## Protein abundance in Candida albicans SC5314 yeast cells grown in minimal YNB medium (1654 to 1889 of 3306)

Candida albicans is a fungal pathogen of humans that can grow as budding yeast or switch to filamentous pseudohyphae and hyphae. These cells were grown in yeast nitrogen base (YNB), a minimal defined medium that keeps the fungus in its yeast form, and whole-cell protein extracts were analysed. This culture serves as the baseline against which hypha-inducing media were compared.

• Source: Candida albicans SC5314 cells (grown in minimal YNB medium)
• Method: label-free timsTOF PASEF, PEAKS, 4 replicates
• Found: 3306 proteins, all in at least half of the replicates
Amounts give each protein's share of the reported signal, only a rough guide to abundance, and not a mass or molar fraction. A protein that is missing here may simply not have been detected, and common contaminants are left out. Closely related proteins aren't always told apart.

• Spa2p (SPA2) [A0A1D8PFH4] | 25 ppm
• TauD domain-containing protein (orf19.9036) [A0A1D8PGE7] | 25 ppm
• tRNA pseudouridine(55) synthase (PUS4) [A0A1D8PN62] | 25 ppm
• THO complex subunit 2 (orf19.4123) [A0A1D8PH99] | 25 ppm
• Glutathione peroxidase (GPX2) [Q59WW8] | 25 ppm
• Serine/threonine-protein phosphatase (PPT1) [A0A1D8PJ89] | 25 ppm
• Aromatic-amino-acid:2-oxoglutarate transaminase (ARO9) [A0A1D8PMC5] | 25 ppm
• Apyrase (orf19.10432) [Q5A1A4] | 25 ppm
• Metallophos domain-containing protein (orf19.12802) [Q5A5Q7] | 24 ppm
• bVLRF1 domain-containing protein (orf19.12828) [Q5A5N1] | 24 ppm
• Cvb1 protein (orf19.9526) [Q5A1M5] | 24 ppm
• Ssh1p (SSH1) [A0A1D8PDL0] | 24 ppm
• Spliceosomal protein DIB1 (orf19.9531) [Q5A1M0] | 24 ppm
• Kre9p (KRE9) [Q5ANN9] | 24 ppm
• SnoRNA-binding rRNA-processing protein (UTP15) [Q59Y40] | 24 ppm
• Ring-infected erythrocyte surface antigen (orf19.8264) [A0A1D8PSW7] | 24 ppm
• AP-1-like transcription factor CAP1 (CAP1) [Q5AJU7] | 24 ppm
• DNA-directed RNA polymerase core subunit (RPC10) [A0A1D8PFX2] | 24 ppm
• Gamma-glutamylcyclotransferase (orf19.8004) [A0A1D8PL00] | 24 ppm
• Sm-like protein (orf19.2639.2) [A0A1D8PNP9] | 24 ppm
• SnoRNA-binding rRNA-processing protein (DIP2) [Q5A756] | 24 ppm
• WKF domain-containing protein (orf19.14022) [Q5ADW1] | 24 ppm
• Csh3p (CSH3) [A0A1D8PLU5] | 24 ppm
• Uncharacterized protein (orf19.7519) [A0A1D8PRN5] | 24 ppm
• isoleucine--tRNA ligase (orf19.9918) [A0A1D8PSG5] | 24 ppm
• 54S ribosomal protein L31, mitochondrial (orf19.9060) [Q5ALU1] | 24 ppm
• Homoserine O-acetyltransferase (MET2) [Q5A948] | 24 ppm
• DNA-directed DNA polymerase delta subunit (HYS2) [Q5AK60] | 24 ppm
• tRNA (guanine(9)-N1)-methyltransferase (TRM10) [Q59Q39] | 24 ppm
• Peptide alpha-N-acetyltransferase complex A subunit (orf19.7617) [A0A1D8PU80] | 24 ppm
• SAP185-like protein (SAP190) [A0A1D8PR81] | 23 ppm
• DnaJ homolog 1, mitochondrial (MDJ1) [A0A1D8PNQ8] | 23 ppm
• Elongator complex protein 3 (ELP3) [A0A1D8PKD5] | 23 ppm
• MICOS complex subunit MIC19 (orf19.6062.3) [A0A1D8PC73] | 23 ppm
• Trans-2-enoyl-CoA reductase (NADPH) (TSC13) [A0A1D8PCD8] | 23 ppm
• Oye32p (OYE32) [A0A1D8PMP0] | 23 ppm
• Dolichyl-diphosphooligosaccharide--protein glycotransferase (orf19.11477) [Q5AK26] | 23 ppm
• Glutathione synthetase (GSH2) [Q5A359] | 23 ppm
• Transmembrane protein (orf19.8988) [Q59PA4] | 23 ppm
• alpha-1,2-Mannosidase (MNS1) [A0A1D8PD38] | 23 ppm
• 2-isopropylmalate synthase (LEU4) [Q5AB86] | 23 ppm
• Altered inheritance rate of mitochondria protein 29 (CAALFM_C204960CA) [A0A1D8PHE6] | 23 ppm
• Protein kinase (ABC1) [A0A1D8PCI9] | 23 ppm
• DNA polymerase epsilon noncatalytic subunit (HFL1) [Q5AHY9] | 23 ppm
• Stb3p (STB3) [Q59SE2] | 23 ppm
• Cytochrome b-c1 complex subunit 9, mitochondrial (QCR9) [A0A1D8PLP3] | 23 ppm
• TLC domain-containing protein (orf19.10569) [Q5AI01] | 23 ppm
• Amine oxidase (AMO1) [Q5A0M7] | 23 ppm
• Mitochondrial 2-oxodicarboxylate carrier (orf19.3518) [A0A1D8PT04] | 23 ppm
• Pleiotropic ABC efflux transporter of multiple drugs CDR1 (CDR1) [Q5ANA3] | 23 ppm
• AMMECR1 domain-containing protein (orf19.9595) [Q5AD20] | 22 ppm
• Sec63 complex subunit (orf19.11324) [Q5A647] | 22 ppm
• 1-acyl-sn-glycerol-3-phosphate acyltransferase (SLC1) [Q5AEL8] | 22 ppm
• Secreted aspartic protease 4 (SAP4) [Q5A8N2] | 22 ppm
• Phosphatidylinositol transporter (PDR16) [A0A1D8PD50] | 22 ppm
• rRNA adenine N(6)-methyltransferase (DIM1) [Q5AKW7] | 22 ppm
• TPR_REGION domain-containing protein (YPP1) [A0A1D8PL54] | 22 ppm
• Mannan polymerase complex subunit MNN9 (MNN9) [P53697] | 22 ppm
• L-methionine (R)-S-oxide reductase (orf19.12999) [A0A1D8PPZ9] | 22 ppm
• U6 snRNA-associated Sm-like protein LSm3 (SMX4) [A0A1D8PTG5] | 22 ppm
• NADH-ubiquinone oxidoreductase chain 5 (NAD5) [Q9B8C9] | 22 ppm
• NADPH:quinone reductase (orf19.9802) [Q59Z38] | 22 ppm
• ATP-dependent RNA helicase (orf19.8915) [A0A1D8PRD5] | 22 ppm
• Prothymosin alpha-like (orf19.8954) [Q59YF2] | 22 ppm
• Ubiquinone biosynthesis protein (orf19.7092) [A0A1D8PQJ9] | 22 ppm
• NADH dehydrogenase [ubiquinone] 1 alpha subcomplex subunit 1 (orf19.14176) [Q59T30] | 22 ppm
• Bem2p (BEM2) [Q5AGW7] | 22 ppm
• Serine/threonine protein kinase (RCK2) [A0A1D8PI07] | 22 ppm
• MoCF_biosynth domain-containing protein (orf19.13180) [Q5A8J1] | 22 ppm
• ER membrane protein complex subunit 1 (orf19.11608) [A0A1D8PN56] | 22 ppm
• 26S proteasome non-ATPase regulatory subunit 9 (orf19.9837) [Q59WK1] | 22 ppm
• HSP70/90 family co-chaperone (CNS1) [Q5ABB8] | 22 ppm
• L-serine/L-threonine ammonia-lyase (orf19.7404) [A0A1D8PKG0] | 22 ppm
• Endonuclease (orf19.8582) [Q5A4X9] | 22 ppm
• ATPase expression protein 1 (orf19.9355) [A0A1D8PMA4] | 22 ppm
• 4-amino-5-hydroxymethyl-2-methylpyrimidine phosphate synthase (THI13) [Q5A3Y5] | 22 ppm
• Prohibitin (orf19.7990) [A0A1D8PJT2] | 21 ppm
• Guanine nucleotide exchange factor (orf19.10223) [Q5AF99] | 21 ppm
• Djp1p (DJP1) [A0A1D8PEX2] | 21 ppm
• Rab family GTPase (YPT72) [A0A1D8PHR9] | 21 ppm
• Carboxymethylenebutenolidase (orf19.10483) [Q5AI87] | 21 ppm
• Exocyst complex component Sec8 (SEC8) [A0A1D8PPF9] | 21 ppm
• Boi2p (BOI2) [A0A1D8PRW9] | 21 ppm
• E2 ubiquitin-conjugating protein (UBC8) [Q59T91] | 21 ppm
• Carboxypeptidase (PRC3) [A0A1D8PDM9] | 21 ppm
• Tsr2p (TSR2) [Q5AI56] | 21 ppm
• ribose-phosphate diphosphokinase (PRS1) [Q5ALK3] | 21 ppm
• Leucine-rich repeat domain, L domain-containing protein (orf19.13064) [A0A1D8PQ49] | 21 ppm
• Kre5p (KRE5) [A0A1D8PJN6] | 21 ppm
• U3 small nucleolar ribonucleoprotein LCP5 (orf19.7422) [A0A1D8PKG5] | 21 ppm
• Phosphatidyl-N-methylethanolamine N-methyltransferase (OPI3) [A0A1D8PKM5] | 21 ppm
• Utp18p (UTP18) [A0A1D8PRJ5] | 21 ppm
• Vacuolar protein-sorting protein BRO1 (BRO1) [Q5AJC1] | 21 ppm
• Uncharacterized protein (orf19.8577) [Q5A4Y4] | 21 ppm
• Signal recognition particle 54 kDa protein (SRP54) [Q5A885] | 21 ppm
• SCF ubiquitin ligase complex subunit (CDC4) [Q5A9A6] | 21 ppm
• CCR4-NOT core ubiquitin-protein ligase subunit (NOT4) [A0A1D8PSH4] | 21 ppm
• Exocyst complex component SEC5 (SEC5) [A0A1D8PQC5] | 21 ppm
• GPN-loop GTPase (orf19.13821) [A0A1D8PR52] | 21 ppm
• Nfu_N domain-containing protein (orf19.9614) [A0A1D8PG46] | 21 ppm
• Serine/threonine-protein phosphatase 2A activator 2 (RRD2) [Q59ST6] | 21 ppm
• Small ribosomal subunit protein mS41 (FYV4) [Q5A8X7] | 21 ppm
• Endoplasmic reticulum-Golgi intermediate compartment protein (ERV46) [Q59X92] | 21 ppm
• Tetratricopeptide repeat-containing protein (orf19.12816) [Q5A5P4] | 20 ppm
• Multiple RNA-binding domain-containing protein 1 (MRD1) [Q5AJS6] | 20 ppm
• ATP-binding cassette glutathione S-conjugate transporter (YCF1) [A0A1D8PR42] | 20 ppm
• Serine/threonine-protein kinase SCH9 (SCH9) [Q5AHG6] | 20 ppm
• Protein BZZ1 (BZZ1) [A0A1D8PJ75] | 20 ppm
• E2 ubiquitin-conjugating protein (orf19.7329) [A0A1D8PTY7] | 20 ppm
• Rex2p (REX2) [A0A1D8PGG3] | 20 ppm
• Geranylgeranyl transferase type-2 subunit alpha (BET4) [A0A1D8PD57] | 20 ppm
• Mrs7p (MRS7) [A0A1D8PCG9] | 20 ppm
• Prohibitin (PHB2) [Q5AND0] | 20 ppm
• Imp2'p (CAALFM_C406730CA) [Q5A0W0] | 20 ppm
• Selenoprotein O (orf19.9882) [A0A1D8PF26] | 20 ppm
• DNA-directed RNA polymerase III subunit (orf19.6903) [A0A1D8PQS2] | 20 ppm
• Geranylgeranyl transferase type-2 subunit beta (BET2) [A0A1D8PU24] | 20 ppm
• Porphobilinogen deaminase (HEM3) [O94048] | 20 ppm
• Protein-lysine N-methyltransferase EFM4 (EFM4) [A0A1D8PHH0] | 20 ppm
• Mss51p (MSS51) [A0A1D8PU44] | 20 ppm
• SnoRNA-binding rRNA-processing protein (ENP1) [A0A1D8PRE0] | 20 ppm
• Bromo domain-containing protein (orf19.13806) [Q5A315] | 20 ppm
• Casein kinase 2 catalytic subunit (CKA1) [A0A1D8PUA2] | 20 ppm
• Transmembrane protein 177 (orf19.5686) [A0A1D8PMU2] | 20 ppm
• Translation initiation factor eIF2 assembly protein (CDC123) [Q5AFX2] | 20 ppm
• Transcription initiation factor IIA subunit 2 (TOA2) [Q5AMM1] | 20 ppm
• Hgt2p (HGT2) [Q59VZ0] | 20 ppm
• Mak32p (MAK32) [A0A1D8PCJ7] | 20 ppm
• Mitochondrial intermembrane space import and assembly protein 40 (MIA40) [O94030] | 20 ppm
• Copper metallochaperone (ATX1) [A0A1D8PTB8] | 20 ppm
• non-specific serine/threonine protein kinase (KIN2) [A0A1D8PRN8] | 20 ppm
• Enhancer of mRNA-decapping protein 1 (EDC1) [Q5ALP1] | 20 ppm
• Swi1p (SWI1) [Q59UR3] | 20 ppm
• Pex24p domain-containing protein (orf19.8831) [A0A1D8PMD7] | 20 ppm
• DNA-directed RNA polymerases I, II, and III subunit RPABC3 (RPB8) [Q59MZ8] | 20 ppm
• Chromatin-remodeling ATPase (orf19.10553) [A0A1D8PCZ6] | 20 ppm
• Putative ubiquitin-specific protease (orf19.13639) [A0A1D8PDT6] | 20 ppm
• Putative serine hydrolase (orf19.14009) [Q5ADX4] | 19 ppm
• Tubulin-binding prefolding complex subunit (YKE2) [A0A1D8PU06] | 19 ppm
• Endoplasmic reticulum transmembrane protein (orf19.13114) [Q59UQ1] | 19 ppm
• Ornithine carbamoyltransferase (ARG3) [Q5ABU0] | 19 ppm
• PH domain-containing protein (orf19.11599) [A0A1D8PHJ1] | 19 ppm
• Cell wall protein (orf19.10993) [A0A1D8PPT3] | 19 ppm
• N-(5'-phosphoribosyl)anthranilate isomerase (TRP1) [P43073] | 19 ppm
• Structural maintenance of chromosomes protein 5 (SMC5) [Q59UE8] | 19 ppm
• Nuclear cap-binding protein subunit 2 (orf19.8383) [Q59VH0] | 19 ppm
• Succinate dehydrogenase cytochrome b560 subunit (orf19.9055) [Q5ALU6] | 19 ppm
• OBG-type G domain-containing protein (orf19.12309) [Q5APB9] | 19 ppm
• Ribosome quality control complex subunit 1 (orf19.9420) [A0A1D8PHX5] | 19 ppm
• NAD(P)-binding protein (orf19.8351) [A0A1D8PTE1] | 19 ppm
• DAO domain-containing protein (orf19.9869) [A0A1D8PEZ9] | 19 ppm
• Protein phosphatase regulator (orf19.11212) [A0A1D8PS72] | 19 ppm
• UPF0220-domain-containing protein (orf19.10962) [A0A1D8PPU3] | 19 ppm
• GPI-anchored hemophore RBT5 (RBT5) [Q59UT4] | 19 ppm
• eIF-2B GDP-GTP exchange factor subunit alpha (GCN3) [A0A1D8PQT4] | 19 ppm
• Hgt19p (HGT19) [Q5A7L9] | 19 ppm
• Replication factor C subunit 3 (RFC3) [A0A1D8PNV1] | 19 ppm
• Mitochondrial import inner membrane translocase subunit TIM16 (PAM16) [Q59ZW9] | 19 ppm
• aminodeoxychorismate synthase (ABZ1) [A0A1D8PMB0] | 19 ppm
• DUF4110 domain-containing protein (orf19.12476) [Q5AKW8] | 19 ppm
• Eisosome protein SEG1 (orf19.7006) [A0A1D8PQS3] | 19 ppm
• Oleate-activated transcription factor (CTA4) [A0A1D8PKC2] | 19 ppm
• Protein-serine/threonine kinase (PDK2) [A0A1D8PTU9] | 19 ppm
• Tyrosine-protein phosphatase domain-containing protein (orf19.11567) [Q59X45] | 19 ppm
• Secreted hemophore CSA2 (CSA2) [Q5A0X8] | 18 ppm
• Cytochrome b-c1 complex subunit 6, mitochondrial (QCR6) [A0A1D8PJT8] | 18 ppm
• Translation machinery-associated protein 20 (orf19.10437) [Q5A199] | 18 ppm
• Bromo domain-containing protein (orf19.11431) [A0A1D8PP04] | 18 ppm
• Carbohydrate metabolism regulator TYE7 (TYE7) [Q5AL36] | 18 ppm
• Chromatin structure-remodeling complex protein RSC58 (RSC58) [A0A1D8PG45] | 18 ppm
• Utp8p (UTP8) [A0A1D8PIX3] | 18 ppm
• Peroxisome biogenesis protein (orf19.9661) [Q5ACV4] | 18 ppm
• Protein transport protein SEC22 (SEC22) [A0A1D8PSL3] | 18 ppm
• Glutamate--cysteine ligase (GCS1) [A0A1D8PE63] | 18 ppm
• Wor4p (WOR4) [Q5ADX8] | 18 ppm
• 2,4-dienoyl-CoA reductase [(3E)-enoyl-CoA-producing] (SPS20) [Q59SL5] | 18 ppm
• PKS_ER domain-containing protein (orf19.10651) [A0A1D8PMM8] | 18 ppm
• Actin patches distal protein 1 (orf19.158) [A0A1D8PJ61] | 18 ppm
• NADH dehydrogenase [ubiquinone] 1 beta subcomplex subunit 9 (orf19.12993) [A0A1D8PPZ0] | 18 ppm
• Rick_17kDa_Anti domain-containing protein (orf19.5342.2) [A0A1D8PIS1] | 18 ppm
• Bub3p (BUB3) [Q59QR8] | 18 ppm
• GDP-mannose transporter (VRG4) [Q5A477] | 18 ppm
• Mitochondrial transcription factor 1 (orf19.9104) [Q5ALP7] | 18 ppm
• mRNA-capping enzyme subunit alpha (CGT1) [A0A1D8PME6] | 18 ppm
• Endosomal peripheral membrane protein (orf19.10757) [Q5A881] | 18 ppm
• choline-phosphate cytidylyltransferase (PCT1) [Q59SI6] | 18 ppm
• Beta-glucan synthesis-associated protein (KRE6) [A0A1D8PKB6] | 18 ppm
• Rho family guanine nucleotide exchange factor (CDC24) [A0A1D8PNB5] | 18 ppm
• Ceramide very long chain fatty acid hydroxylase (SCS7) [Q5A668] | 18 ppm
• Exosome non-catalytic core subunit (RRP42) [A0A1D8PLY1] | 18 ppm
• Decapping enzyme complex catalytic subunit (DCP2) [A0A1D8PTQ2] | 18 ppm
• 2,4-dienoyl-CoA reductase [(3E)-enoyl-CoA-producing] (orf19.11168) [A0A1D8PCP4] | 18 ppm
• TPR_REGION domain-containing protein (NAA25) [Q5AB99] | 18 ppm
• Polarized growth protein RAX2 (RAX2) [A0A1D8PFE5] | 18 ppm
• GTP cyclohydrolase II (RIB1) [Q5A1Y2] | 18 ppm
• THO complex subunit 1 (orf19.8056) [A0A1D8PDK0] | 18 ppm
• Actin-regulating kinase PRK1 (PRK1) [Q5A961] | 18 ppm
• Golgi to ER traffic protein 2 (GET2) [P0CB63] | 18 ppm
• RRM domain-containing protein (orf19.11739) [A0A1D8PNG2] | 17 ppm
• U3 small nucleolar RNA-associated protein 25 (UTP25) [Q59MU1] | 17 ppm
• DUF3835 domain-containing protein (orf19.10680) [A0A1D8PNA9] | 17 ppm
• Presequence translocated-associated motor subunit PAM17 (NUO3) [A0A1D8PPB2] | 17 ppm
• ATP-dependent RNA helicase MAK5 (MAK5) [Q59ZH9] | 17 ppm
• Mitochondrial 37S ribosomal protein MRP2 (MRP2) [Q5AJZ7] | 17 ppm
• Glucan 1\3-alpha-glucosidase ROT2 (ROT2) [Q5A4X3] | 17 ppm
• Replication factor C subunit 4 (RFC4) [A0A1D8PU93] | 17 ppm
• Guanine nucleotide-binding protein subunit alpha (GPA2) [A0A1D8PJG1] | 17 ppm
• Enhanced filamentous growth protein 1 (EFG1) [Q59X67] | 17 ppm
• DUF4149 domain-containing protein (orf19.4947) [A0A1D8PFM0] | 17 ppm
• Actin-like protein arp5 (ARP5) [Q5A6Q0] | 17 ppm
• Phosphopantothenoylcysteine decarboxylase complex subunit (CAB3) [Q5A868] | 17 ppm
• NADH dehydrogenase [ubiquinone] 1 alpha subcomplex subunit (orf19.9193) [Q5AJG7] | 17 ppm
• Cell surface GPI-anchored protein ECM33 (ECM331) [Q5AGC4] | 17 ppm
• Signal recognition particle subunit (orf19.12004) [Q59TA2] | 17 ppm
• 3-keto-steroid reductase ERG27 (ERG27) [Q5A888] | 17 ppm
• Medium-chain fatty acid-CoA ligase (FAA21) [A0A1D8PJI7] | 17 ppm
• Threonine aldolase (orf19.13682) [A0A1D8PSW2] | 17 ppm
• Cell cycle protein kinase DBF2 (DBF2) [Q59KM8] | 17 ppm
• Putative tubulin tyrosine ligase (orf19.12091) [A0A1D8PLC3] | 17 ppm
• MRX complex DNA-binding subunit (RAD50) [A0A1D8PJD1] | 17 ppm
• Linker nucleoporin (NUP82) [A0A1D8PQA2] | 17 ppm
• Elongator complex protein 2 (orf19.10226) [A0A1D8PLN7] | 17 ppm
• Pyr_redox_2 domain-containing protein (orf19.9721) [A0A1D8PI22] | 17 ppm
• inorganic diphosphatase (orf19.12270) [Q5APF8] | 17 ppm
• Gluconokinase (orf19.11995) [Q59TB1] | 17 ppm
• Ccc1p (CCC1) [Q59SS1] | 17 ppm
• Alpha-1,2-mannosyltransferase MNN2 (MNN2) [Q59WF4] | 17 ppm
• Cell wall protein RHD3 (RHD3) [Q5A5U4] | 17 ppm
• Damage-regulated import facilitator 1 (orf19.13087) [Q59US8] | 17 ppm
• Cex1p (CEX1) [A0A1D8PS67] | 17 ppm
• Nrp1p (NRP1) [Q5A791] | 17 ppm
• Ribosome assembly protein 3 (RSA3) [Q59VF9] | 17 ppm
• tRNA N(3)-methylcytidine methyltransferase (ABP140) [Q59VY2] | 17 ppm
• Serine/threonine protein kinase (AKL1) [Q5A5P2] | 17 ppm
• CID domain-containing protein (orf19.7662) [A0A1D8PUB3] | 16 ppm
• Glycosyl hydrolase family 76 (orf19.9200) [A0A1D8PJF0] | 16 ppm